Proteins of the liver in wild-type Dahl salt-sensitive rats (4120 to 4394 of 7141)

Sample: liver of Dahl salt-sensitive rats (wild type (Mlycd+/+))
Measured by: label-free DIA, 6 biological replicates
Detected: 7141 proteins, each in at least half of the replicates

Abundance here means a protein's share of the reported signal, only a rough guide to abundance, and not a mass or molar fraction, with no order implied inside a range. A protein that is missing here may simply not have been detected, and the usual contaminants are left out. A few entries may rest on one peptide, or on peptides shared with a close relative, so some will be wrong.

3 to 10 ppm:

| Symbol | Protein name |
| --- | --- |
| A0A0G2JTJ9 |  |
| A0A8I5ZK24 |  |
| A0A8I5ZU41 |  |
| A0A8I6A2X2 |  |
| A0A8I6A3C3 |  |
| A0A8I6A5I4 |  |
| A0A8I6AHX5 |  |
| A0A8I6APP3 |  |
| A0A8I6AVW0 |  |
| A0A8I6AW75 |  |
| Adcy6 | Adenylate cyclase type 6 |
| Ap1g2 | Junctophilin |
| Arhgap25 | Rho GTPase activating protein 25 |
| Arhgef10l | Rho guanine nucleotide exchange factor 10-like protein |
| Arl5b | ADP-ribosylation factor like GTPase 5B |
| Arl6ip4 | ADP-ribosylation factor-like protein 6-interacting protein 4 |
| Atg2b | Autophagy related 2B |
| Atpaf1 | ATP synthase mitochondrial F1 complex assembly factor 1 |
| Atrn | Attractin |
| B2GUZ4 |  |
| B2RYL8 |  |
| Bag1 | BAG family molecular chaperone regulator 1 |
| Bcl2l1 | Bcl-2-like protein 1 |
| Bet1l | BET1-like protein |
| Bhlhe40 | Class E basic helix-loop-helix protein 40 |
| Brk1 | Protein BRICK1 |
| C1ql3 | Adiponectin j |
| C9h6orf132 | Similar to human chromosome 6 open reading frame 132 |
| Casp1 | Caspase-1 |
| Cbx1 | Chromobox 1 |
| Ccdc9 | Coiled-coil domain containing 9 |
| Cd151 | CD151 antigen |
| Cd74 | H-2 class II histocompatibility antigen gamma chain |
| Cdk2 | Cyclin-dependent kinase 2 |
| Cdo1 | Cysteine dioxygenase type 1 |
| Cebpa | CCAAT/enhancer-binding protein alpha |
| Cggbp1 | CGG triplet repeat binding protein 1 |
| Chac2 | Putative glutathione-specific gamma-glutamylcyclotransferase 2 |
| Chchd6 | MICOS complex subunit Mic25 |
| Chd2 | Chromodomain helicase DNA binding protein 2 |
| Chmp1a | Charged multivesicular body protein 1A |
| Chmp5 | Charged multivesicular body protein 5 |
| Clcn4 | H(+)/Cl(-) exchange transporter 4 |
| Clns1a | Methylosome subunit pICln |
| Cmc1 | COX assembly mitochondrial protein |
| Cobl | Protein cordon-bleu |
| Coch | Cochlin |
| Cog2 | Conserved oligomeric Golgi complex subunit 2 |
| Cox11 | Cytochrome c oxidase copper chaperone COX11 |
| Cstf2t | Cleavage stimulation factor subunit 2, tau variant |
| Ctla2a | Cytotoxic T lymphocyte-associated protein 2 alpha |
| Ctso | Cathepsin O |
| Cwf19l1 | CWF19-like protein 1 |
| Cyp4f40 | Cytochrome P450, family 4, subfamily f, polypeptide 40 |
| Daam1 | Disheveled-associated activator of morphogenesis 1 |
| Dcn | Decorin |
| Ddah2 | Putative hydrolase DDAH2 |
| Ddx47 | RNA helicase |
| Dip2c | Disco-interacting protein 2 homolog C |
| Dmac2 | Distal membrane-arm assembly complex protein 2 |
| Dnaja4 | DnaJ (Hsp40) homolog, subfamily A, member 4 |
| Dnajc8 | DnaJ homolog subfamily C member 8 |
| Dock2 | Dedicator of cytokinesis 2 |
| Dock7 | Dedicator of cytokinesis 7 |
| Dock8 | Dedicator of cytokinesis 8 |
| Dysf | Dysferlin |
| Eef1a2 | Elongation factor 1-alpha 2 |
| Eloa | Elongin-A |
| Eml3 | Echinoderm microtubule-associated protein-like 3 |
| ENSRNOG00000066380 | Ig-like domain-containing protein |
| ENSRNOG00000066892 | Immunoglobulin V-set domain-containing protein |
| Erbin | Erbin |
| Ercc1 | ERCC excision repair 1, endonuclease non-catalytic subunit |
| Ero1a | ERO1-like protein alpha |
| Etv6 | ETS variant transcription factor 6 |
| F7FDQ5 |  |
| F8a1 | 40-kDa huntingtin-associated protein |
| Fadd | FAS-associated death domain protein |
| Fas | Tumor necrosis factor receptor superfamily member 6 |
| Fbxo3 | F-box only protein 3 |
| Ferry3 | FERRY endosomal RAB5 effector complex subunit 3 |
| Fnbp1 | Formin-binding protein 1 |
| Fnbp1l | Formin-binding protein 1-like |
| Frk | Tyrosine-protein kinase FRK |
| Gatad2b | GATA zinc finger domain containing 2B |
| Gkap1 | G kinase-anchoring protein 1 |
| Golt1a | Golgi transport 1A |
| Gpn1 | GPN-loop GTPase |
| Gpnmb | Transmembrane glycoprotein NMB |
| Gpr89b | G protein-coupled receptor 89B |
| Gprc5c | G-protein coupled receptor family C group 5 member C |
| Grb7 | Growth factor receptor-bound protein 7 |
| Grk5 | G protein-coupled receptor kinase 5 |
| Gtf2f1 | General transcription factor IIF subunit 1 |
| Heatr1 | HEAT repeat-containing protein 1 |
| Heatr5b | HEAT repeat-containing protein 5B |
| Hexim1 | Protein HEXIM1 |
| Higd2a | HIG1 hypoxia inducible domain family, member 2A |
| Hip1 | Huntingtin interacting protein 1 |
| Hmgn1 | High mobility group nucleosome binding domain 1 |
| Hpcal1 | Hippocalcin-like protein 1 |
| Hpn | Serine protease hepsin |
| Ibtk | Inhibitor of Bruton tyrosine kinase |
| Ifit2 | Interferon-induced protein with tetratricopeptide repeats 2 |
| Ikbkb | Inhibitor of nuclear factor kappa-B kinase subunit beta |
| Il1rl2 | Interleukin-1 receptor-like 2 |
| Ing4 | Inhibitor of growth protein |
| Inhbe | Inhibin beta E chain |
| Inpp5f | Inositol polyphosphate-5-phosphatase F |
| Ireb2 | Iron-responsive element-binding protein 2 |
| Irf2bp2 | Interferon regulatory factor 2 binding protein 2 |
| Isy1 | Pre-mRNA-splicing factor ISY1 homolog |
| Itgal | Integrin subunit alpha L |
| Ivns1abp | Influenza virus NS1A binding protein |
| Jmjd6 | Bifunctional arginine demethylase and lysyl-hydroxylase JMJD6 |
| Kdm5c | [histone H3]-trimethyl-L-lysine(4) demethylase |
| Kif1c | Kinesin-like protein KIF1C |
| Klc2 | Kinesin light chain |
| Kpna1 | Importin subunit alpha-5 |
| Krtcap2 | Dolichyl-diphosphooligosaccharide--protein glycosyltransferase subunit KCP2 |
| Kxd1 | KxDL motif-containing protein 1 |
| Lemd3 | Inner nuclear membrane protein Man1 |
| Lgmn | Legumain |
| Lrat | Lecithin retinol acyltransferase |
| Lrrc8d | Volume-regulated anion channel subunit LRRC8D |
| M0RBH0 |  |
| Manea | Glycoprotein endo-alpha-1,2-mannosidase |
| Map4k4 | non-specific serine/threonine protein kinase |
| Marco | Macrophage receptor with collagenous structure |
| Mc3r | Melanocortin receptor 3 |
| Mcm5 | DNA replication licensing factor MCM5 |
| Met | Hepatocyte growth factor receptor |
| Mif4gd | MIF4G domain-containing protein |
| Mindy3 | Ubiquitin carboxyl-terminal hydrolase MINDY |
| Mob4 | MOB-like protein phocein |
| Mrpl41 | Large ribosomal subunit protein mL41 |
| Msh2 | DNA mismatch repair protein Msh2 |
| Mt-co1 | Cytochrome c oxidase subunit 1 |
| Mtr | Methionine synthase |
| Mtrf1l | Peptide chain release factor 1-like, mitochondrial |
| Niban1 | Protein Niban 1 |
| Nif3l1 | NIF3-like protein 1 |
| Nme6 | Nucleoside diphosphate kinase 6 |
| Nol9 | Polynucleotide 5'-hydroxyl-kinase NOL9 |
| Npl | N-acetylneuraminate lyase |
| Nubp2 | Cytosolic Fe-S cluster assembly factor NUBP2 |
| Nup58 | Nucleoporin p58/p45 |
| Orai1 | Calcium release-activated calcium channel protein 1 |
| P2ry1 | P2Y purinoceptor 1 |
| P3h1 | Prolyl 3-hydroxylase 1 |
| P4ha1 | Prolyl 4-hydroxylase subunit alpha-1 |
| Pafah2 | Platelet-activating factor acetylhydrolase 2, cytoplasmic |
| Pak1 | Serine/threonine-protein kinase PAK 1 |
| Pald1 | Paladin |
| Pank3 | Pantothenate kinase 3 |
| Parvb | Parvin, beta |
| Pdcl | Phosducin-like protein |
| Pde4dip | Myomegalin |
| Pdxp | Chronophin |
| Pecam1 | Platelet endothelial cell adhesion molecule |
| Pelo | Protein pelota homolog |
| Pex10 | Peroxisome biogenesis factor 10 |
| Pex11g | Peroxisomal biogenesis factor 11 gamma |
| Pigm | GPI alpha-1,4-mannosyltransferase I, catalytic subunit |
| Pip4k2c | Phosphatidylinositol 5-phosphate 4-kinase type-2 gamma |
| Pkn2 | Serine/threonine-protein kinase N2 |
| Plrg1 | Pleiotropic regulator 1 |
| Poglut3 | Protein O-glucosyltransferase 3 |
| Polr2e | DNA-directed RNA polymerases I, II, and III subunit RPABC1 |
| Ppie | Peptidyl-prolyl cis-trans isomerase E |
| Ppm1g | Protein phosphatase 1G |
| Ppm1k | Protein phosphatase Mn(2+)-dependent 1K |
| Ppp1r3b | Protein phosphatase 1 regulatory subunit 3B |
| Prcp | Lysosomal Pro-X carboxypeptidase |
| Psen1 | Presenilin-1 |
| Ptdss1 | Phosphatidylserine synthase 1 |
| Ptpn2 | Tyrosine-protein phosphatase non-receptor type 2 |
| Pum2 | Pumilio RNA-binding family member 2 |
| Q4G086 |  |
| Q5M890 |  |
| Q5RJK6 |  |
| Q5XIP2 |  |
| Q6AY64 | UPF0669 protein C6orf120 homolog |
| Rab11fip5 | Rab11 family-interacting protein 5 |
| Ralgps2 | Ral GEF with PH domain and SH3 binding motif 2 |
| Raph1 | Ras association (RalGDS/AF-6) and pleckstrin homology domains 1 |
| Rassf6 | Ras association domain-containing protein 6 |
| Rbm26 | RNA binding motif protein 26 |
| Rbp3 | Retinol-binding protein 3 |
| Rcn2 | Reticulocalbin-2 |
| Reep4 | Receptor expression-enhancing protein 4 |
| Rhod | Ras homolog family member D |
| Ric1 | Protein RIC1 homolog |
| Riox2 | Ribosomal oxygenase 2 |
| Ripk1 | Receptor-interacting serine/threonine-protein kinase 1 |
| Rnf181 | E3 ubiquitin-protein ligase RNF181 |
| Rnf5 | E3 ubiquitin-protein ligase RNF5 |
| Rpap3 | RNA polymerase II-associated protein 3 |
| Rps6ka4 | Ribosomal protein S6 kinase |
| Rrm2b | ribonucleoside-diphosphate reductase |
| RT1-Db1 | Rano class II histocompatibility antigen, D-1 beta chain |
| Rufy1 | RUN and FYVE domain-containing protein 1 |
| Sap30bp | SAP30 binding protein |
| Scyl2 | SCY1-like protein 2 |
| Sec22a | Vesicle-trafficking protein SEC22a |
| Selenop | Selenoprotein P |
| Serpina6 | Corticosteroid-binding globulin |
| Sfr1 | Swi5-dependent recombination DNA repair protein 1 homolog |
| Sh3bp1 | SH3 domain-binding protein 1 |
| Siglec1 | Sialoadhesin |
| Slc10a5 | Sodium/bile acid cotransporter 5 |
| Slc17a2 | Solute carrier family 17, member 2 |
| Slc25a40 | Mitochondrial glutathione transporter SLC25A40 |
| Slc2a5 | Solute carrier family 2, facilitated glucose transporter member 5 |
| Slc43a1 | Solute carrier family 43 member 1 |
| Slc44a1 | Choline transporter-like protein 1 |
| Slc4a1ap | Solute carrier family 4 member 1 adaptor protein |
| Slc9a6 | Sodium/hydrogen exchanger 6 |
| Slco2b1 | Solute carrier organic anion transporter family member 2B1 |
| Smad2 | Mothers against decapentaplegic homolog 2 |
| Smap1 | Small ArfGAP 1 |
| Smarca4 | SWI/SNF-related matrix-associated actin-dependent regulator of chromatin subfamily A member 4 |
| Smim26 | Small integral membrane protein 26 |
| Snapin | SNARE-associated protein Snapin |
| Snx7 | Sorting nexin 7 |
| Spp2 | Secreted phosphoprotein 24 |
| Sptlc1 | Serine palmitoyltransferase 1 |
| Sqle | Squalene monooxygenase |
| Srpk1 | SRSF protein kinase 1 |
| St3gal1 | CMP-N-acetylneuraminate-beta-galactosamide-alpha-2,3-sialyltransferase 1 |
| Stard7 | StAR-related lipid transfer protein 7, mitochondrial |
| Stk3 | Serine/threonine-protein kinase 3 |
| Stradb | STE20-related kinase adapter protein beta |
| Stub1 | E3 ubiquitin-protein ligase CHIP |
| Stxbp5 | Syntaxin-binding protein 5 |
| Stxbp6 | Syntaxin binding protein 6 |
| Synm | Synemin |
| Tamm41 | Phosphatidate cytidylyltransferase, mitochondrial |
| Tbc1d22a | TBC1 domain family, member 22a |
| Tbc1d23 | TBC1 domain family member 23 |
| Tcf25 | Ribosome quality control complex subunit TCF25 |
| Tgfbr2 | TGF-beta receptor type-2 |
| Tmcc1 | Transmembrane and coiled-coil domain family 1 |
| Tmem126a | Transmembrane protein 126A |
| Tmem168 | Transmembrane protein 168 |
| Tmem63a | Transmembrane protein 63a |
| Tmem82 | Transmembrane protein 82 |
| Tmem97 | Sigma intracellular receptor 2 |
| Tpst1 | Protein-tyrosine sulfotransferase 1 |
| Tra2a | Transformer 2 alpha |
| Tram2 | Translocation associated membrane protein 2 |
| Trim26 | Tripartite motif-containing protein 26 |
| Tspan7 | Tetraspanin |
| Tspo | Translocator protein |
| Tsr2 | Pre-rRNA-processing protein TSR2 homolog |
| Ttc19 | Tetratricopeptide repeat protein 19, mitochondrial |
| Tubgcp6 | Gamma-tubulin complex component 6 |
| Ubap2 | Ubiquitin-associated protein 2 |
| Ube2q1 | E2 ubiquitin-conjugating enzyme |
| Ubxn7 | UBX domain-containing protein 7 |
| Usp4 | Ubiquitin carboxyl-terminal hydrolase 4 |
| Usp6nl | USP6 N-terminal-like protein |
| Usp8 | Ubiquitin carboxyl-terminal hydrolase 8 |
| Virma | Vir like m6A methyltransferase associated |
| Vrk1 | non-specific serine/threonine protein kinase |
| Wdr13 | WD repeat domain 13 |
| Wdr18 | WD repeat-containing protein 18 |
| Wwp1 | NEDD4-like E3 ubiquitin-protein ligase WWP1 |
| Xiap | E3 ubiquitin-protein ligase XIAP |
| Xpc | XPC complex subunit, DNA damage recognition and repair factor |
| Ylpm1 | YLP motif-containing protein 1 |
| Ythdc2 | 3'-5' RNA helicase YTHDC2 |
| Zcchc8 | Zinc finger CCHC domain-containing protein 8 |
| Zfp593 | Zinc finger protein 593 |
| Zfp706 | Zinc finger protein 706 |